== Competition of XO44 kinase-probe labelling by 10 µM midostaurin in human HEK293T cells ==

Live HEK293T cells were pretreated with midostaurin or vehicle, then labelled with the covalent pan-kinase probe XO44. Probe-labelled proteins were enriched via click chemistry and streptavidin pull-down. Midostaurin is a staurosporine-derived multi-kinase inhibitor used clinically against FLT3-mutant acute myeloid leukaemia and systemic mastocytosis. A kinase that the drug occupies in the cell is shielded from the probe, so its recovery falls, and this loss is read as target engagement.

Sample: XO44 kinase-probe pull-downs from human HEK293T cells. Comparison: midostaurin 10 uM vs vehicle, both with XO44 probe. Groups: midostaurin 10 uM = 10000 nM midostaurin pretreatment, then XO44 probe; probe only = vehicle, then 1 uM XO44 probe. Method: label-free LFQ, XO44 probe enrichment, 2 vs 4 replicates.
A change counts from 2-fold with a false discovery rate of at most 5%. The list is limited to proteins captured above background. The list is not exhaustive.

Of 211 proteins compared, none was higher and 10 lower in “midostaurin 10 uM” than in “probe only”.

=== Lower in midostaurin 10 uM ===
{"symbol": "MARK2", "name": "Serine/threonine-protein kinase MARK2", "fold change": "54x", "q": "3e-07"}
{"symbol": "AURKB", "name": "Aurora kinase B", "fold change": "9.1x", "q": "1e-08"}
{"symbol": "MAP3K7", "name": "Mitogen-activated protein kinase kinase kinase 7", "fold change": "4.7x", "q": "9e-08"}
{"symbol": "STK3", "name": "Serine/threonine-protein kinase 3", "fold change": "3.8x", "q": "4e-08"}
{"symbol": "STK33", "name": "Serine/threonine-protein kinase 33", "fold change": "3.5x", "q": "8e-08"}
{"symbol": "CLK4", "name": "Dual specificity protein kinase CLK4", "fold change": "3.5x", "q": "1e-07"}
{"symbol": "STK10", "name": "Serine/threonine-protein kinase 10", "fold change": "2.3x", "q": "2e-05"}
{"symbol": "GSK3A", "name": "Glycogen synthase kinase-3 alpha", "fold change": "2.1x", "q": "4e-06"}
{"symbol": "AURKA", "name": "Aurora kinase A", "fold change": "2.1x", "q": "2e-05"}
{"symbol": "DYRK1A", "name": "Dual specificity tyrosine-phosphorylation-regulated kinase 1A", "fold change": "2.1x", "q": "2e-06"}

MARK2 loses the most probe labelling, followed by aurora kinase B and TAK1 (MAP3K7). These are consistent with the broad, staurosporine-like selectivity of the drug. The drop reflects occupancy of the ATP site rather than lower protein levels.